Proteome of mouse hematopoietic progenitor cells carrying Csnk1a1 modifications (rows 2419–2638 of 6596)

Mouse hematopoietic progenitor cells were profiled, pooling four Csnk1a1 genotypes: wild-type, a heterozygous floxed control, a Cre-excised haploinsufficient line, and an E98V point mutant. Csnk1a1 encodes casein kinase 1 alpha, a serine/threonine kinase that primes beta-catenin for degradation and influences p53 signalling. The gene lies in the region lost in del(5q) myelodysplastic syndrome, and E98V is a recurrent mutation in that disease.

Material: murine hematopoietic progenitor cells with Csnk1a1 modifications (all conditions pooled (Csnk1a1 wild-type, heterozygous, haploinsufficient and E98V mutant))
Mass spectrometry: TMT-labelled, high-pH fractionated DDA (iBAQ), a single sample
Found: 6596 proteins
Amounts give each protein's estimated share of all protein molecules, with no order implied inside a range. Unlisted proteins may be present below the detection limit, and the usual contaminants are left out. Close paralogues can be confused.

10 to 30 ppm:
gene	name
Acat2	Acetyl-CoA acetyltransferase, cytosolic
Adnp	Activity-dependent neuroprotector homeobox protein
Afg3l1	Mitochondrial inner membrane m-AAA protease component AFG3L1
Ahcyl1	S-adenosylhomocysteine hydrolase-like protein 1
Aim2	Interferon-inducible protein AIM2
Ap2a2	AP-2 complex subunit alpha-2
Apbb1ip	Amyloid beta A4 precursor protein-binding family B member 1-interacting protein
Aqp1	Aquaporin-1
Arfgap2	ADP-ribosylation factor GTPase-activating protein 2
Arid1a	AT-rich interactive domain-containing protein 1A
Arih1	E3 ubiquitin-protein ligase ARIH1
Arrb1	Beta-arrestin-1
Arsb	Arylsulfatase B
Atg3	Ubiquitin-like-conjugating enzyme ATG3
Atp2b1	Plasma membrane calcium-transporting ATPase 1
Atp6ap2	Renin receptor
Atxn3	Ataxin-3
Blvrb	Flavin reductase (NADPH)
Bnip1	Vesicle transport protein SEC20
Bola3	BolA-like protein 3
Brcc3	Lys-63-specific deubiquitinase BRCC36
Brd4	Bromodomain-containing protein 4
Bud23	18S rRNA (guanine-N(7))-methyltransferase
Cbr4	3-oxoacyl-[acyl-carrier-protein] reductase
Ccdc88b	Coiled-coil domain-containing protein 88B
Cdc23	Cell division cycle protein 23 homolog
Cdc34	Ubiquitin-conjugating enzyme E2 R1
Cdc73	Parafibromin
Cdk11b	Cyclin-dependent kinase 11B
Cdk9	Cyclin-dependent kinase 9
Ciao2a	Cytosolic iron-sulfur assembly component 2A
Ckap5	Cytoskeleton-associated protein 5
Cluh	Clustered mitochondria protein homolog
Cnot9	CCR4-NOT transcription complex subunit 9
Coasy	Bifunctional coenzyme A synthase
Comtd1	Catechol O-methyltransferase domain-containing protein 1
Cul1	Cullin-1
Cul2	Cullin-2
Cul5	Cullin-5
Dcaf13	DDB1- and CUL4-associated factor 13
Ddx42	ATP-dependent RNA helicase DDX42
Ddx56	Probable ATP-dependent RNA helicase DDX56
Def6	Differentially expressed in FDCP 6
Dhcr24	Delta(24)-sterol reductase
Dhrs7b	Dehydrogenase/reductase SDR family member 7B
Dnajc19	Mitochondrial import inner membrane translocase subunit TIM14
Dnm3	Dynamin-3
Dnttip2	Deoxynucleotidyltransferase terminal-interacting protein 2
Dpf2	Zinc finger protein ubi-d4
Dr1	Protein Dr1
Dtd1	D-aminoacyl-tRNA deacylase 1
Dus3l	tRNA-dihydrouridine(47) synthase [NAD(P)(+)]-like
Dusp3	Dual specificity protein phosphatase 3
Dynlt1	Dynein light chain Tctex-type 1
Eci2	Enoyl-CoA delta isomerase 2
Ecsit	Evolutionarily conserved signaling intermediate in Toll pathway, mitochondrial
Edc3	Enhancer of mRNA-decapping protein 3
Eed	Polycomb protein EED
Emc6	ER membrane protein complex subunit 6
Emd	Emerin
Eml4	Echinoderm microtubule-associated protein-like 4
Epb41	Protein 4.1
Erg	Transcriptional regulator ERG
Ethe1	Persulfide dioxygenase ETHE1, mitochondrial
Evi2b	Protein EVI2B
Exoc4	Exocyst complex component 4
Exosc6	Exosome complex component MTR3
Exosc7	Exosome complex exonuclease RRP42
Fahd2a	Oxaloacetate tautomerase Fahd2a, mitochondrial
Faim	Fas apoptotic inhibitory molecule 1
Fam32a	Protein FAM32A
Fam3c	Protein FAM3C
Fam50a	Protein FAM50A
Fam76b	Protein FAM76B
Fes	Tyrosine-protein kinase Fes/Fps
Fnbp1	Formin-binding protein 1
Gabpb1	GA-binding protein subunit beta-1
Gatad2b	Transcriptional repressor p66-beta
Gba1	Lysosomal acid glucosylceramidase
Gfpt1	Glutamine--fructose-6-phosphate aminotransferase [isomerizing] 1
Gosr2	Golgi SNAP receptor complex member 2
Grpel2	GrpE protein homolog 2, mitochondrial
Grwd1	Glutamate-rich WD repeat-containing protein 1
Gtf2e1	General transcription factor IIE subunit 1
Hdgfl2	Hepatoma-derived growth factor-related protein 2
Hook3	Protein Hook homolog 3
Hsd17b8	(3R)-3-hydroxyacyl-CoA dehydrogenase
Hsdl1	Inactive hydroxysteroid dehydrogenase-like protein 1
Ing4	Inhibitor of growth protein 4
Ipo9	Importin-9
Irf3	Interferon regulatory factor 3
Irgm1	Immunity-related GTPase family M protein 1
Isca2	Iron-sulfur cluster assembly 2 homolog, mitochondrial
Katna1	Katanin p60 ATPase-containing subunit A1
Kctd12	BTB/POZ domain-containing protein KCTD12
Kif11	Kinesin-like protein KIF11
Kif15	Kinesin-like protein KIF15
Kif2c	Kinesin-like protein KIF2C
Kras	GTPase KRas
Ktn1	Kinectin
Lactb	Serine beta-lactamase-like protein LACTB, mitochondrial
Letmd1	LETM1 domain-containing protein 1
Lipa	Lysosomal acid lipase/cholesteryl ester hydrolase
Lpcat3	Lysophospholipid acyltransferase 5
Lsp1	Lymphocyte-specific protein 1
Mad1l1	Mitotic spindle assembly checkpoint protein MAD1
Mak16	Protein MAK16 homolog
Man2a1	Alpha-mannosidase 2
Man2b2	Epididymis-specific alpha-mannosidase
Map1s	Microtubule-associated protein 1S
Map2k4	Dual specificity mitogen-activated protein kinase kinase 4
Mms19	MMS19 nucleotide excision repair protein homolog
Mrrf	Ribosome-recycling factor, mitochondrial
Naa40	N-alpha-acetyltransferase 40
Ncoa5	Nuclear receptor coactivator 5
Nelfa	Negative elongation factor A
Nelfb	Negative elongation factor B
Nif3l1	NIF3-like protein 1
Nipsnap2	Protein NipSnap homolog 2
Nit2	Omega-amidase NIT2
Nol6	Nucleolar protein 6
Nol9	Polynucleotide 5'-hydroxyl-kinase NOL9
Nop14	Nucleolar protein 14
Nop9	Nucleolar protein 9
Nras	GTPase NRas
Nrbp1	Nuclear receptor-binding protein
Nsa2	Ribosome biogenesis protein NSA2 homolog
Nt5c3b	7-methylguanosine phosphate-specific 5'-nucleotidase
Nudt16l1	Tudor-interacting repair regulator protein
Nudt2	Bis(5'-nucleosyl)-tetraphosphatase [asymmetrical]
Nup153	Nuclear pore complex protein Nup153
Nup214	Nuclear pore complex protein Nup214
Osbp	Oxysterol-binding protein 1
Oxsm	3-oxoacyl-[acyl-carrier-protein] synthase, mitochondrial
Pacsin2	Protein kinase C and casein kinase substrate in neurons protein 2
Paip2	Polyadenylate-binding protein-interacting protein 2
Pan3	PAN2-PAN3 deadenylation complex subunit Pan3
Pcid2	PCI domain-containing protein 2
Pclaf	PCNA-associated factor
Pdcl	Phosducin-like protein
Pex11b	Peroxisomal membrane protein 11B
Pigk	GPI-anchor transamidase
Pmvk	Phosphomevalonate kinase
Pno1	RNA-binding protein PNO1
Pold3	DNA polymerase delta subunit 3
Polr1c	DNA-directed RNA polymerases I and III subunit RPAC1
Ppil2	RING-type E3 ubiquitin-protein ligase PPIL2
Ppm1b	Protein phosphatase 1B
Ppp1r2	Protein phosphatase inhibitor 2
Ppp3cb	Serine/threonine-protein phosphatase 2B catalytic subunit beta isoform
Ppp4r2	Serine/threonine-protein phosphatase 4 regulatory subunit 2
Ppp4r3a	Serine/threonine-protein phosphatase 4 regulatory subunit 3A
Ppt1	Palmitoyl-protein thioesterase 1
Prkra	Interferon-inducible double-stranded RNA-dependent protein kinase activator A
Prmt3	Protein arginine N-methyltransferase 3
Prp4k	Serine/threonine-protein kinase PRP4 homolog
Prrc2c	Protein PRRC2C
Psen1	Presenilin-1
Psmg4	Proteasome assembly chaperone 4
Psph	Phosphoserine phosphatase
Ptgr2	Prostaglandin reductase 2
Ptpn7	Tyrosine-protein phosphatase non-receptor type 7
Pum2	Pumilio homolog 2
Pus10	tRNA pseudouridine synthase Pus10
Pvr	Poliovirus receptor
Rap1gds1	Rap1 GTPase-GDP dissociation stimulator 1
Rap2b	Ras-related protein Rap-2b
Rars2	Probable arginine--tRNA ligase, mitochondrial
Rbm10	RNA-binding protein 10
Ring1	E3 ubiquitin-protein ligase RING1
Rnf13	E3 ubiquitin-protein ligase RNF13
Rpp30	Ribonuclease P protein subunit p30
Rprd1a	Regulation of nuclear pre-mRNA domain-containing protein 1A
Rrp9	U3 small nucleolar RNA-interacting protein 2
Rtf1	RNA polymerase-associated protein RTF1 homolog
S100a11	Protein S100-A11
Scaf4	SR-related and CTD-associated factor 4
Sdhaf2	Succinate dehydrogenase assembly factor 2, mitochondrial
Sec24c	SEC24 homolog C, COPII coat complex component
Senp3	Sentrin-specific protease 3
Sin3a	Paired amphipathic helix protein Sin3a
Slc1a5	Neutral amino acid transporter B(0)
Slc2a6	Solute carrier family 2, facilitated glucose transporter member 6
Slc30a7	Zinc transporter 7
Slc35b2	Adenosine 3'-phospho 5'-phosphosulfate transporter 1
Smarcd1	SWI/SNF-related matrix-associated actin-dependent regulator of chromatin subfamily D member 1
Snx27	Sorting nexin-27
Spag7	Sperm-associated antigen 7
Stat6	Signal transducer and transcription activator 6
Strbp	Spermatid perinuclear RNA-binding protein
Sts	Steryl-sulfatase
Tacc3	Transforming acidic coiled-coil-containing protein 3
Tbc1d5	TBC1 domain family member 5
Tcof1	Treacle protein
Tex30	Testis-expressed protein 30
Tia1	Cytotoxic granule associated RNA binding protein TIA1
Tmem214	Transmembrane protein 214
Tmx4	Thioredoxin-related transmembrane protein 4
Tnpo3	Transportin-3
Tollip	Toll-interacting protein
Tom1	Target of Myb1 membrane trafficking protein
Tradd	Tumor necrosis factor receptor type 1-associated DEATH domain protein
Trim25	E3 ubiquitin/ISG15 ligase TRIM25
Trmt10c	tRNA methyltransferase 10 homolog C
Trmt1l	tRNA (guanine(27)-N(2))-dimethyltransferase
Tspan14	Tetraspanin-14
Ubqln4	Ubiquilin-4
Ufl1	E3 UFM1-protein ligase 1
Uso1	General vesicular transport factor p115
Usp15	Ubiquitin carboxyl-terminal hydrolase 15
Utp14a	U3 small nucleolar RNA-associated protein 14 homolog A
Utp20	Small subunit processome component 20 homolog
Vamp4	Vesicle-associated membrane protein 4
Vkorc1l1	Vitamin K epoxide reductase complex subunit 1-like protein 1
Vps28	Vacuolar protein sorting-associated protein 28 homolog
Vta1	Vacuolar protein sorting-associated protein VTA1 homolog
Wasf2	Actin-binding protein WASF2
Wdr74	WD repeat-containing protein 74
Zc3hav1	Zinc finger CCCH-type antiviral protein 1
Znrd2	Protein ZNRD2